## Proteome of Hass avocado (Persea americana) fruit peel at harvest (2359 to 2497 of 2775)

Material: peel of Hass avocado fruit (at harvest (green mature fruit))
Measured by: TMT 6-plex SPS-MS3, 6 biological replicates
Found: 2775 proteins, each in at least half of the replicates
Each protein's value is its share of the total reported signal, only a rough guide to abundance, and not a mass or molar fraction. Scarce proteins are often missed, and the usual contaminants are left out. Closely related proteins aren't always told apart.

2359. PaChr9g24093-t1_24093, swissprot: Stem-specific protein TSJT1  35 ppm, found in 3 of 6
2360. PaChr2g10091-t1_10091, swissprot: Outer envelope protein 80, chloroplastic  35 ppm, found in 3 of 6
2361. PaChr6g19353-t1_19353, swissprot: Conserved oligomeric Golgi complex subunit 5  35 ppm, found in 3 of 6
2362. PaChr6g19159-t1_19159, swissprot: Serine/threonine-protein kinase SRK2A  35 ppm, found in 3 of 6
2363. PaChr2g08353-t1_8353, swissprot: Pentatricopeptide repeat-containing protein At4g21705, mitochondrial  35 ppm
2364. PaChr1g00675-t1_675, swissprot: 40S ribosomal protein S26-1  35 ppm, found in 3 of 6
2365. PaChr6g18671-t1_18671, swissprot: Importin subunit beta-1  35 ppm, found in 3 of 6
2366. PaCtg2100g36332-t1_36332, swissprot: Vacuolar protein sorting-associated protein 26B  34 ppm
2367. PaChr2g08121-t1_8121, swissprot: Nicotinate phosphoribosyltransferase 2  34 ppm, found in 3 of 6
2368. PaChr3g13507-t1_13507, swissprot: Phosphatidylinositol 3,4,5-trisphosphate 3-phosphatase and protein-tyrosine-phosphatase PTEN2A  34 ppm
2369. PaCtg0461g27418-t1_27418, swissprot: Putative anthocyanidin reductase  34 ppm
2370. PaChr7g21344-t1_21344, swissprot: KH domain-containing protein At4g18375  34 ppm
2371. PaChr12g08034-t1_8034, swissprot: Inosine triphosphate pyrophosphatase  34 ppm, found in 3 of 6
2372. PaChr12g07448-t1_7448, uncharacterized protein LOC126678883  34 ppm, found in 3 of 6
2373. PaChr12g07453-t1_7453, mercator4v5.0: M28-class carboxypeptidase  34 ppm
2374. PaChr3g12525-t1_12525, swissprot: Lipoamide acyltransferase component of branched-chain alpha-keto acid dehydrogenase complex, mitochondrial  34 ppm
2375. PaChr2g10699-t1_10699, swissprot: Mitochondrial import receptor subunit TOM20  34 ppm
2376. PaCtg1522g33965-t1_33965, swissprot: 1-aminocyclopropane-1-carboxylate oxidase  34 ppm, found in 3 of 6
2377. PaCtg0762g29681-t1_29681, swissprot: Cullin-4  34 ppm, found in 3 of 6
2378. PaChr2g10471-t1_10471, mercator4v5.0: transcription factor  34 ppm
2379. PaChr5g15608-t1_15608, swissprot: DnaJ protein homolog ANJ1  33 ppm, found in 3 of 6
2380. PaCtg1139g31874-t1_31874, swissprot: Vacuolar protein sorting-associated protein 35B  33 ppm, found in 3 of 6
2381. PaChr5g17319-t1_17319, swissprot: Bifunctional dihydrofolate reductase-thymidylate synthase  33 ppm
2382. PaChr7g21380-t1_21380, uncharacterized protein YKR070W  33 ppm
2383. PaChr5g17442-t1_17442, swissprot: Signal recognition particle 54 kDa protein, chloroplastic  33 ppm, found in 3 of 6
2384. PaChr2g09944-t1_9944, swissprot: WD-40 repeat-containing protein MSI4  33 ppm, found in 3 of 6
2385. PaChr2g09332-t1_9332, swissprot: Soluble starch synthase 3, chloroplastic/amyloplastic  33 ppm
2386. PaChr1g01192-t1_1192, swissprot: DNA cross-link repair protein SNM1  33 ppm, found in 3 of 6
2387. PaChr1g02503-t1_2503, mercator4v5.0: translation elongation factor *(EF-P)  33 ppm, found in 3 of 6
2388. PaChr10g04818-t1_4818, swissprot: Exocyst complex component SEC15B  33 ppm, found in 3 of 6
2389. PaChr1g02658-t1_2658, swissprot: NADH dehydrogenase [ubiquinone] 1 beta subcomplex subunit 8, mitochondrial  33 ppm, found in 3 of 6
2390. PaChr12g07814-t1_7814, swissprot: Protein HIGH CHLOROPHYLL FLUORESCENCE PHENOTYPE 173, chloroplastic  33 ppm, found in 3 of 6
2391. PaChr6g18782-t1_18782, swissprot: Trihelix transcription factor GT-2  33 ppm, found in 3 of 6
2392. PaChr12g08028-t1_8028, swissprot: Calcium permeable stress-gated cation channel 1  33 ppm, found in 3 of 6
2393. PaCtg0652g28843-t1_28843, swissprot: Cationic peroxidase 1  32 ppm
2394. PaChr9g24376-t1_24376, swissprot: Germin-like protein subfamily 2 member 4  32 ppm, found in 3 of 6
2395. PaChr4g15524-t1_15524, swissprot: Nuclear pore complex protein NUP96  32 ppm
2396. PaChr2g09547-t1_9547, swissprot: D-glycerate 3-kinase, chloroplastic  32 ppm
2397. PaCtg0865g30278-t1_30278, swissprot: Probable pectin methylesterase CGR2  32 ppm
2398. PaCtg1255g32566-t1_32566, swissprot: 2-oxoisovalerate dehydrogenase subunit alpha 2, mitochondrial  32 ppm
2399. PaChr6g18674-t1_18674, swissprot: Protein KINESIN LIGHT CHAIN-RELATED 1  32 ppm, found in 3 of 6
2400. PaCtg1100g31651-t1_31651, swissprot: Probable ADP-ribosylation factor GTPase-activating protein AGD14  32 ppm
2401. PaChr6g19991-t1_19991, swissprot: Secretory carrier-associated membrane protein 2  32 ppm, found in 3 of 6
2402. PaChr3g13088-t1_13088, swissprot: Pentatricopeptide repeat-containing protein At5g66520  32 ppm, found in 3 of 6
2403. PaChr3g12598-t1_12598, uncharacterized protein LOC105803044 isoform X3  31 ppm, found in 3 of 6
2404. PaCtg2275g36875-t1_36875, swissprot: Vesicle-associated protein 4-2  31 ppm
2405. PaCtg2759g38094-t1_38094, swissprot: GDSL esterase/lipase At2g23540  31 ppm
2406. PaCtg0754g29642-t1_29642, swissprot: Rubisco accumulation factor 1.1, chloroplastic  31 ppm
2407. PaCtg0124g25655-t1_25655, swissprot: Phosphoribosylaminoimidazole carboxylase, chloroplastic  31 ppm, found in 3 of 6
2408. PaChr5g15972-t1_15972, swissprot: AUGMIN subunit 7  31 ppm, found in 3 of 6
2409. PaChr2g10795-t1_10795, swissprot: Small ubiquitin-related modifier 2  31 ppm
2410. PaCtg3562g39806-t1_39806, swissprot: MA3 DOMAIN-CONTAINING TRANSLATION REGULATORY FACTOR 1  31 ppm, found in 3 of 6
2411. PaCtg0398g27015-t1_27015, mercator4v5.0: ATP synthase complex assembly factor *(BFA3)  31 ppm, found in 3 of 6
2412. PaCtg0496g27663-t1_27663, swissprot: Protein NRT1/ PTR FAMILY 8.1  30 ppm, found in 3 of 6
2413. PaChr8g22168-t1_22168, swissprot: Primary amine oxidase  30 ppm, found in 3 of 6
2414. PaChr5g15971-t1_15971, swissprot: Vesicle-associated membrane protein 725  30 ppm, found in 3 of 6
2415. PaChr8g22588-t1_22588, swissprot: Probable methyltransferase PMT1  30 ppm
2416. PaChr5g15828-t1_15828, swissprot: Cytochrome P450 72A397  30 ppm, found in 3 of 6
2417. PaChr6g18692-t1_18692, swissprot: MAP3K epsilon protein kinase 1  30 ppm
2418. PaChr8g21949-t1_21949, swissprot: Regulator of nonsense transcripts 1 homolog  30 ppm
2419. PaCtg4654g41444-t1_41444, swissprot: GDSL esterase/lipase CPRD49  30 ppm
2420. PaChr5g16780-t1_16780, swissprot: Leucine-rich repeat protein 1  30 ppm, found in 3 of 6
2421. PaCtg0752g29623-t1_29623, swissprot: Probable aldo-keto reductase 1  30 ppm, found in 3 of 6
2422. PaChr2g10987-t1_10987, swissprot: Probable manganese-transporting ATPase PDR2  30 ppm, found in 3 of 6
2423. PaCtg4028g40567-t1_40567, swissprot: Heme oxygenase 1, chloroplastic  30 ppm, found in 3 of 6
2424. PaCtg3463g39618-t1_39618, swissprot: Protein SRG1  29 ppm, found in 3 of 6
2425. PaChr1g00591-t1_591, swissprot: Patellin-6  29 ppm
2426. PaChr5g16986-t1_16986, swissprot: Serine/threonine-protein phosphatase PP2A-4 catalytic subunit  29 ppm, found in 3 of 6
2427. PaChr10g04696-t1_4696, late embryogenesis abundant protein-like  29 ppm
2428. PaChr1g00981-t1_981, swissprot: 7-deoxyloganetin glucosyltransferase  29 ppm, found in 3 of 6
2429. PaChr7g21553-t1_21553, swissprot: E3 UFM1-protein ligase 1 homolog  29 ppm
2430. PaChr11g06576-t1_6576, swissprot: Vacuolar protein sorting-associated protein 26B  29 ppm, found in 3 of 6
2431. PaChr1g03441-t1_3441, protein SLE1  29 ppm
2432. PaChr8g23243-t1_23243, swissprot: Aspartic proteinase 36  29 ppm, found in 3 of 6
2433. PaCtg0659g28903-t1_28903, swissprot: UDP-glycosyltransferase 74F2  29 ppm
2434. PaChr7g21432-t1_21432, swissprot: tRNA-dihydrouridine(47) synthase  29 ppm
2435. PaChr8g23440-t1_23440, mercator4v5.0: component *(TRS33) of TRAPP-I/II/III complex-shared components  28 ppm, found in 3 of 6
2436. PaChr10g04701-t1_4701, swissprot: Chaperone protein dnaJ 10  28 ppm, found in 3 of 6
2437. PaCtg0866g30285-t1_30285, swissprot: Spermidine synthase  28 ppm, found in 3 of 6
2438. PaChr2g09942-t1_9942, uncharacterized protein LOC129317172  28 ppm
2439. PaChr4g14754-t1_14754, swissprot: Ubiquitin domain-containing protein DSK2b  28 ppm, found in 3 of 6
2440. PaChr3g11844-t1_11844, swissprot: E3 ubiquitin-protein ligase SIRP1  28 ppm, found in 3 of 6
2441. PaCtg1027g31270-t1_31270, swissprot: Protein transport protein Sec24-like At3g07100  28 ppm
2442. PaChr11g05994-t1_5994, swissprot: Protease Do-like 1, chloroplastic  28 ppm
2443. PaCtg4584g41367-t1_41367, swissprot: UDP-glucose flavonoid 3-O-glucosyltransferase 6  28 ppm, found in 3 of 6
2444. PaCtg5530g42411-t1_42411, swissprot: Transcription factor bHLH113  28 ppm, found in 3 of 6
2445. PaCtg0239g26117-t1_26117, swissprot: Cytochrome b-c1 complex subunit 8-1, mitochondrial  28 ppm
2446. PaCtg1001g31096-t1_31096, swissprot: Peptide-N4-(N-acetyl-beta-glucosaminyl)asparagine amidase A  28 ppm, found in 3 of 6
2447. PaChr8g21901-t1_21901, swissprot: Probable ADP-ribosylation factor GTPase-activating protein AGD8  28 ppm, found in 3 of 6
2448. PaChr1g02363-t1_2363, swissprot: YTH domain-containing protein ECT2  27 ppm, found in 3 of 6
2449. PaChr2g10442-t1_10442, swissprot: Geranylgeranyl transferase type-2 subunit alpha 1  27 ppm, found in 3 of 6
2450. PaChr3g13442-t1_13442, swissprot: Eukaryotic translation initiation factor 3 subunit I  27 ppm, found in 3 of 6
2451. PaChr3g13640-t1_13640, swissprot: Peptidyl-prolyl cis-trans isomerase FKBP42  27 ppm, found in 3 of 6
2452. PaChr2g10307-t1_10307, swissprot: Homeotic protein knotted-1  27 ppm, found in 3 of 6
2453. PaCtg6846g43114-t1_43114, probable glutathione S-transferase  27 ppm, found in 3 of 6
2454. PaChr5g16535-t1_16535, swissprot: Nuclear transport factor 2  27 ppm, found in 3 of 6
2455. PaChr3g12803-t1_12803, swissprot: Golgin candidate 6  27 ppm, found in 3 of 6
2456. PaChr3g13521-t1_13521, uncharacterized protein LOC105785558 isoform X2  27 ppm, found in 3 of 6
2457. PaCtg0840g30136-t1_30136, swissprot: CBS domain-containing protein CBSX1, chloroplastic  27 ppm, found in 3 of 6
2458. PaChr2g10417-t1_10417, swissprot: Exocyst complex component SEC3A  27 ppm, found in 3 of 6
2459. PaChr12g07001-t1_7001, swissprot: Vacuolar protein sorting-associated protein 60.1  27 ppm
2460. PaChr12g08009-t1_8009, swissprot: Aspartic proteinase A1  27 ppm, found in 3 of 6
2461. PaChr6g19221-t1_19221, swissprot: Serine/threonine-protein phosphatase 5  27 ppm
2462. PaChr7g21187-t1_21187, swissprot: Glutamate--tRNA ligase, chloroplastic/mitochondrial  27 ppm, found in 3 of 6
2463. PaCtg0921g30636-t1_30636, swissprot: Single-stranded DNA-binding protein WHY1, chloroplastic  26 ppm
2464. PaChr2g08358-t1_8358, swissprot: ABC transporter F family member 3  26 ppm, found in 3 of 6
2465. PaChr1g00508-t1_508, swissprot: 6-phosphofructo-2-kinase/fructose-2,6-bisphosphatase  26 ppm
2466. PaChr3g13510-t1_13510, swissprot: Beta-galactosidase 17  26 ppm
2467. PaChr2g08834-t1_8834, uncharacterized protein LOC105791189  26 ppm, found in 3 of 6
2468. PaCtg0502g27780-t1_27780, swissprot: Aspartyl protease family protein 2  26 ppm, found in 3 of 6
2469. PaChr6g19489-t1_19489, swissprot: Protein ROOT HAIR DEFECTIVE 3 homolog 2  26 ppm
2470. PaCtg1537g34032-t1_34032, swissprot: Indole-3-acetaldehyde oxidase  26 ppm, found in 3 of 6
2471. PaChr4g15140-t1_15140, uncharacterized protein LOC108479692 isoform X2  26 ppm
2472. PaChr8g23247-t1_23247, swissprot: Serine/threonine-protein kinase STY46  26 ppm
2473. PaChr12g07996-t1_7996, swissprot: Fatty-acid-binding protein 3, chloroplastic  26 ppm, found in 3 of 6
2474. PaChr9g25339-t1_25339, swissprot: TOM1-like protein 2  26 ppm, found in 3 of 6
2475. PaChr10g04603-t1_4603, mercator4v5.0: component *(eIF2B-delta) of eIF2B eIF2-GDP recycling complex  26 ppm, found in 3 of 6
2476. PaCtg1078g31485-t1_31485, swissprot: Photosystem II core complex proteins psbY, chloroplastic  26 ppm
2477. PaChr8g22594-t1_22594, swissprot: 50S ribosomal protein L31, chloroplastic  26 ppm, found in 3 of 6
2478. PaChr1g00918-t1_918, swissprot: Acyl-CoA-binding domain-containing protein 5  26 ppm, found in 3 of 6
2479. PaChr1g01585-t1_1585, swissprot: Zerumbone synthase  26 ppm
2480. PaChr2g08948-t1_8948, mercator4v5.0: regulatory protein *(FLAP1) of non-photochemical quenching  26 ppm, found in 3 of 6
2481. PaCtg1564g34196-t1_34196, swissprot: 26S proteasome non-ATPase regulatory subunit 1 homolog A  25 ppm
2482. PaCtg1556g34138-t1_34138, uncharacterized protein LOC129318179  25 ppm
2483. PaCtg2026g36048-t1_36048, swissprot: Translocase of chloroplast 159, chloroplastic  25 ppm, found in 3 of 6
2484. PaChr9g24931-t1_24931, swissprot: 30S ribosomal protein S9, chloroplastic  25 ppm
2485. PaChr4g15371-t1_15371, swissprot: Pyridoxine/pyridoxamine 5'-phosphate oxidase 1, chloroplastic  25 ppm, found in 3 of 6
2486. PaChr5g17662-t1_17662, swissprot: Outer envelope protein 61  25 ppm, found in 3 of 6
2487. PaCtg0597g28345-t1_28345, swissprot: Glutathione S-transferase F13  25 ppm
2488. PaChr9g25162-t1_25162, swissprot: Methylthioribose-1-phosphate isomerase  25 ppm
2489. PaChr7g21183-t1_21183, swissprot: Serine/threonine-protein kinase EDR1  25 ppm, found in 3 of 6
2490. PaChr2g10687-t1_10687, swissprot: Proline--tRNA ligase, chloroplastic/mitochondrial  25 ppm, found in 3 of 6
2491. PaChr9g24745-t1_24745, swissprot: Actin-depolymerizing factor 1  25 ppm
2492. PaChr7g21707-t1_21707, swissprot: Probable methyltransferase PMT11  25 ppm, found in 3 of 6
2493. PaChr1g02870-t1_2870, swissprot: 60S ribosomal protein L35a-3  25 ppm
2494. PaChr7g20403-t1_20403, uncharacterized protein LOC129888484  25 ppm, found in 3 of 6
2495. PaChr10g05077-t1_5077, swissprot: Protoporphyrinogen oxidase 1, chloroplastic  25 ppm
2496. PaChr6g18563-t1_18563, mercator4v5.0: phospholipid scramblase  25 ppm
2497. PaCtg2253g36811-t1_36811, mercator4v5.0: zinc metalloprotease *(PGM48)  24 ppm, found in 3 of 6